# Pds5a, Sister chromatid cohesion protein PDS5 homolog A in Mus musculus [Q6A026] (entries 1 to 177 of 354)

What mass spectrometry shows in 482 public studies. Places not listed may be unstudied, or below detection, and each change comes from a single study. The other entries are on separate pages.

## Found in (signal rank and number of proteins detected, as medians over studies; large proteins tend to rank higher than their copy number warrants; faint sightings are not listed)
• lymph node T cells  rank 230 of 7000 (1 study)
• B cells  rank 260 of 6000 (3 studies, 180 to 370)
• ML-1 cells  rank 330 of 7000 (1 study)
• B16-F10 cells  rank 350 of 7400 (1 study)
• MH22a cells  rank 320 of 6300 (1 study)
• spleen B cells  rank 320 of 5900 (2 studies, 300 to 330)
• KP-1 cells  rank 260 of 3600 (1 study)
• embryo head  rank 380 of 7400 (1 study)
• bone marrow pro/pre-B cells  rank 320 of 4200 (1 study)
• Ba/F3 cells  rank 350 of 4900 (3 studies, 280 to 620)
• KPK cells  rank 310 of 3700 (1 study)
• blood progenitor cells  rank 470 of 8300 (1 study)
• Th2 cells  rank 480 of 7200 (2 studies, 450 to 510)
• dendritic cells  rank 140 of 560 (1 study)
• AML cells  rank 470 of 5600 (1 study)
• activated B cells  rank 560 of 7800 (2 studies, 460 to 650)
• NSC-34 cells  rank 520 of 6300 (1 study)
• activated CD4+ T cells  rank 450 of 4600 (2 studies, 410 to 490)
• naive CD8+ T cells  rank 460 of 4700 (2 studies, 350 to 570)
• Hoxb8 progenitor cells  rank 480 of 4800 (1 study)
• B16 cells  rank 530 of 5600 (1 study)
• naive CD4+ T cells  rank 420 of 3500 (4 studies, 290 to 710)
• cytotoxic T cells  rank 600 of 6600 (5 studies, 590 to 680)
• MutuDC cells  rank 610 of 6400 (1 study)
• bone marrow inflammatory monocytes  rank 630 of 6700 (1 study)
• preMegE bone marrow progenitors  rank 530 of 4200 (1 study)
• preCFU-E bone marrow progenitors  rank 560 of 4400 (1 study)
• pancreas  rank 700 of 7000 (3 studies, 340 to 3300)
• blood basophils  rank 520 of 3700 (1 study)
• spermatocytes  rank 720 of 7000 (1 study)
• N9 microglia  rank 680 of 6300 (1 study)
• Th17 cells  rank 580 of 4600 (2 studies, 95 to 1100)
• activated splenocytes  rank 610 of 5000 (1 study)
• colon epithelium (Mus musculus with Citrobacter rodentium)  rank 700 of 6300 (1 study)
• liver endothelial cells  rank 570 of 4100 (1 study)
• retinal progenitor cells  rank 620 of 4700 (1 study)
• LLC cells  rank 670 of 5500 (1 study)
• neocortex  rank 670 of 5100 (1 study)
• muscle satellite cells  rank 490 of 2700 (1 study)
• E0771 cells  rank 740 of 6000 (1 study)
• fetal liver HSPCs  rank 590 of 3800 (1 study)
• bone marrow neutrophils  rank 610 of 4000 (3 studies, 380 to 1500)
• Hoxb8-derived neutrophils  rank 610 of 3900 (1 study)
• T-cell blasts  rank 630 of 4100 (1 study)
• CD4+ T cells  rank 780 of 6100 (9 studies, middle half 560 to 1100)
• gastruloids  rank 740 of 5000 (1 study)
• lung tumor  rank 740 of 5000 (2 studies, 460 to 1000)
• LM3 cells  rank 800 of 5800 (1 study)
• anterior presomitic mesoderm  rank 920 of 7500 (1 study)
• lineage-negative bone marrow cells  rank 670 of 4000 (1 study)
• lung neutrophils  rank 680 of 4000 (2 studies, 560 to 800)
• bone marrow monocytes  rank 690 of 4100 (1 study)
• forebrain  rank 950 of 7600 (1 study)
• kidney medullary cells  rank 710 of 4200 (1 study)
• posterior presomitic mesoderm  rank 960 of 7400 (1 study)
• natural killer cells  rank 780 of 4600 (1 study)
• embryonic stem cells  rank 810 of 4900 (26 studies, middle half 600 to 1300)
• spermatogonia  rank 920 of 5900 (2 studies, 850 to 980)
• somites  rank 1000 of 7500 (1 study)
• T cells  rank 850 of 5100 (4 studies, 230 to 1000)
• embryo  rank 910 of 5700 (1 study)
• immortalized macrophages  rank 850 of 4900 (1 study)
• head  rank 920 of 5800 (1 study)
• colon epithelial cells  rank 840 of 4700 (5 studies, 310 to 1400)
• thoracic aorta  rank 1100 of 7900 (1 study)
• CGR8 cells  rank 960 of 6000 (1 study)
• dentate gyrus granule cell layer  rank 770 of 3700 (1 study)
• leukemia stem cells  rank 980 of 6100 (2 studies, 970 to 1000)
• synovial fluid cells  rank 720 of 3100 (1 study)
• CD8+ T cells  rank 1100 of 6500 (15 studies, middle half 600 to 1400)
• fibroblasts  rank 1000 of 6400 (2 studies, 740 to 1300)
• cortical projection neurons  rank 500 of 1400 (1 study)
• glomerular endothelial cells  rank 860 of 4000 (1 study)
• preosteoclasts  rank 1000 of 5600 (1 study)
• neural progenitor cells  rank 950 of 4600 (2 studies, 480 to 1400)
• marginal zone B cells  rank 980 of 4900 (1 study)
• splenic marginal zone B cells  rank 980 of 4900 (1 study)
• hepatocytes  rank 1200 of 6600 (3 studies, 610 to 2300)
• thymus  rank 1300 of 7900 (2 studies, 920 to 1700)
• pluripotent stem cells  rank 1300 of 7000 (1 study)
• hematopoietic stem cells  rank 1100 of 5100 (2 studies, 850 to 1400)
• intestinal organoids  rank 1100 of 4600 (3 studies, 710 to 1900)
• cortical neurons (Mus musculus with West Nile virus)  rank 1100 of 4800 (1 study)
• splenic CD4+ T cells  rank 660 of 1700 (1 study)
• bone marrow  rank 1100 of 4400 (4 studies, 670 to 1600)
• spinal cord stem cell cultures  rank 1200 of 4900 (1 study)
• spinal cord neural stem cells  rank 1200 of 5400 (1 study)
• muscle stem cells  rank 1300 of 5900 (2 studies, 720 to 1800)
• Neuro-2a cells  rank 1400 of 6900 (3 studies, 1200 to 2400)
• spleen  rank 1400 of 6600 (11 studies, middle half 1000 to 2000)
• induced regulatory T cells  rank 1000 of 3800 (1 study)
• lung adenocarcinoma cells  rank 1300 of 5500 (1 study)
• glomeruli  rank 1700 of 9700 (1 study)
• mesangial cells  rank 1000 of 3500 (1 study)
• hematopoietic progenitor cells  rank 1400 of 6600 (1 study)
• liver sinusoidal endothelial cells  rank 1400 of 6500 (1 study)
• forearm bone  rank 1400 of 6400 (1 study)
• bEnd.3 cells  rank 1300 of 5300 (2 studies)
• BMA3.1A7 cells  rank 1400 of 5500 (1 study)
• Pfa1 embryonic fibroblasts  rank 970 of 2800 (1 study)
• pre-B cells  rank 1000 of 3000 (2 studies, 620 to 1400)
• circle of Willis  rank 1200 of 4000 (1 study)
• MEF cells  rank 1400 of 5100 (1 study)
• blood myeloid cells  rank 1500 of 6000 (1 study)
• cortical astrocytes  rank 1500 of 6500 (1 study)
• pelvis  rank 1500 of 6100 (1 study)
• calvaria  rank 1300 of 4600 (1 study)
• BV-2 cells  rank 1500 of 6100 (4 studies, 320 to 2100)
• neural stem cells  rank 1200 of 4000 (3 studies, 790 to 1400)
• femur  rank 1600 of 6200 (1 study)
• peritoneal exudate cells  rank 1400 of 4700 (1 study)
• microglia  rank 1500 of 6000 (9 studies, middle half 1100 to 1900)
• colon (Mus musculus with Citrobacter rodentium)  rank 1400 of 4700 (1 study)
• inhibitory forebrain neurons  rank 1200 of 3800 (1 study)
• J774A.1 cells  rank 1600 of 5900 (1 study)
• immortalized bone marrow-derived macrophages  rank 1500 of 5100 (3 studies, 820 to 1600)
• gastric epithelial cells  rank 1400 of 4400 (1 study)
• ileum  rank 1600 of 6100 (1 study)
• spinal cord macrophages  rank 1900 of 8400 (1 study)
• γδT17 cells  rank 1700 of 6100 (1 study)
• RAW264.7 cells  rank 1500 of 4900 (5 studies, 760 to 2000)
• IMG microglial cells  rank 1900 of 7700 (2 studies)
• mast cells  rank 1800 of 6600 (1 study)
• CLU177 cells  rank 1400 of 4100 (1 study)
• neural retina  rank 1700 of 6200 (2 studies, 1700 to 1800)
• kidney abscess (Mus musculus with Staphylococcus aureus)  rank 1000 of 2100 (1 study)
• distal colon  rank 1700 of 6000 (1 study)
• bone marrow-derived macrophages  rank 1700 of 6200 (8 studies, middle half 1200 to 2500)
• peritoneal mast cells  rank 1500 of 4700 (1 study)
• hippocampal CA pyramidal cell layer  rank 1400 of 3800 (1 study)
• podocytes  rank 1700 of 5500 (2 studies, 1500 to 1900)
• osteoclasts  rank 1400 of 3400 (1 study)
• embryonic cerebral cortex  rank 1800 of 6200 (2 studies, 1700 to 1900)
• AML12 cells  rank 1500 of 4100 (3 studies, 620 to 2500)
• proximal colon  rank 1800 of 5900 (1 study)
• blastocyst  rank 1500 of 4300 (4 studies, 1300 to 2600)
• mIMCD-3 cells  rank 1700 of 5100 (2 studies, 830 to 2500)
• CT26 cells  rank 1100 of 2100 (1 study)
• iKras PDAC cells  rank 1700 of 5100 (1 study)
• MPC3 cells  rank 1200 of 2500 (1 study)
• small intestine  rank 1900 of 6000 (2 studies)
• glomerulus  rank 1600 of 4200 (5 studies, 890 to 3600)
• NIH-3T3 cells  rank 1800 of 5300 (6 studies, 870 to 2600)
• primary myoblasts  rank 1800 of 5000 (2 studies, 920 to 2700)
• kidney glomerulus  rank 2400 of 8800 (1 study)
• Hoxb8-FL cells  rank 1300 of 2600 (1 study)
• LSK hematopoietic stem and progenitor cells  rank 1000 of 1500 (1 study)
• embryonic fibroblasts  rank 2000 of 6400 (21 studies, middle half 1300 to 2200)
• round spermatids  rank 2000 of 6100 (2 studies, 1500 to 2600)
• intestinal crypts  rank 1600 of 3800 (2 studies, 1300 to 1900)
• macrophages  rank 1900 of 5500 (2 studies, 1700 to 2200)
• heart left ventricle  rank 1800 of 4700 (2 studies, 1600 to 2000)
• pancreatic cancer organoids  rank 1900 of 5100 (1 study)
• RAW264.7 cells (Mus musculus with Streptococcus suis)  rank 1400 of 2800 (1 study)
• cortical neurons  rank 2100 of 5800 (6 studies, 780 to 4000)
• testis  rank 2100 of 5900 (7 studies, 800 to 4400)
• lung  rank 2200 of 6300 (15 studies, middle half 1700 to 2800)
• alveolar macrophages  rank 1700 of 4000 (1 study)
• back skin  rank 1700 of 3600 (1 study)
• lung fibroblasts  rank 2400 of 7100 (1 study)
• activated T cells  rank 1300 of 2300 (1 study)
• forepaw  rank 1700 of 3500 (1 study)
• C2C12 cells  rank 2200 of 6100 (2 studies, 1700 to 2700)
• submandibular gland  rank 1800 of 3900 (1 study)
• MIN6 cells  rank 2100 of 5600 (2 studies, 1800 to 2500)
• cultured microglia  rank 2400 of 7000 (1 study)
• intestinal epithelial cells  rank 2400 of 7300 (1 study)
• jejunum  rank 2400 of 6700 (2 studies, 2200 to 2500)
• cardiac outflow tract  rank 2300 of 6200 (1 study)
• retina  rank 2100 of 5400 (6 studies, 1000 to 3900)
• diaphragm  rank 2300 of 6100 (1 study)
• sublingual gland  rank 1800 of 3900 (1 study)
• Pfa1 cells  rank 1900 of 4100 (1 study)
• lung tumor-derived cells  rank 1200 of 1800 (1 study)
• dorsal root ganglion  rank 2600 of 7900 (3 studies, 680 to 5000)
• GT1-7 cells  rank 1800 of 3700 (1 study)
• dorsal root ganglion macrophages  rank 1300 of 1900 (1 study)